Protein NRT1/ PTR FAMILY 8.1 (NPF8.1) in Arabidopsis thaliana [Q9M390]

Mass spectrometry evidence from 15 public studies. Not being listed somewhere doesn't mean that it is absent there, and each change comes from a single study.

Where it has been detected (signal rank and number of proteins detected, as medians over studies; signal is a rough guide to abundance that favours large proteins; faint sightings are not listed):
• shoot | no. 2200 of 5200 (2 studies, 880 to 3500)
• seed | no. 2700 of 7800 (1 study)
• whole plant | no. 2200 of 4900 (3 studies, 1900 to 7000)
• seedling | no. 2600 of 5400 (3 studies, 1700 to 3600)
• root | no. 3600 of 7600 (3 studies, 3300 to 3700)

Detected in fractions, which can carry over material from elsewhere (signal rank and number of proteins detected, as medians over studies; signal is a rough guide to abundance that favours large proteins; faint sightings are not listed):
• cultured cells, clathrin-coated vesicles | no. 690 of 3400 (1 study)
• root, plasma membrane | no. 1000 of 4800 (1 study)
• seed, polysomes | no. 1400 of 5300 (1 study)

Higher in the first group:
• Arabidopsis thaliana Col-0 plants | nitrogen starvation vs control with nitrogen | 2.5× (n=4)
• Arabidopsis thaliana plants | nitrogen starvation vs control with nitrogen, in atg5 knockout | 3.6× (n=4)
• Arabidopsis thaliana plants | nitrogen starvation vs control with nitrogen, in atg7 knockout | 1.9× (n=4)
• Arabidopsis thaliana plants | nitrogen starvation vs control with nitrogen, in atg8 nine-gene mutant | 9.9× (n=4)

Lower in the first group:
• leaves of mature rosette of Arabidopsis thaliana | ciaf1-1 mutant vs wild type Col-0 | 1.4× (n=2)
• roots of 11-day-old Arabidopsis thaliana seedlings | 10 mM KNO3 vs 1 mM KNO3, in anac mutant | 2.4× (n=3)
• roots of 14-day-old Arabidopsis thaliana seedlings grown on MS Gelzan plates | proUBQ10::sfGFP-MfnG (OMY-producing) vs wild type | 2.5× (n=3)
• seeds of Arabidopsis thaliana accession Col-0 | imbibed (48 h) vs after-ripened seeds, monosomal fraction | quantified only in Col AR mono (n=3)
• seeds of Arabidopsis thaliana accession Col-0 | imbibed (48 h) vs freshly harvested seeds, polysomal fraction | 7.7× (n=3)

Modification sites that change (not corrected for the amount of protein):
• K281 ubiquitination (K-ε-GG) (Q9M390): 10-day-old Arabidopsis thaliana seedlings | dexamethasone (10 µM, 6 h, VND7 induction) vs mock, in VND7-VP16-GR line | 1.7× lower (n=4)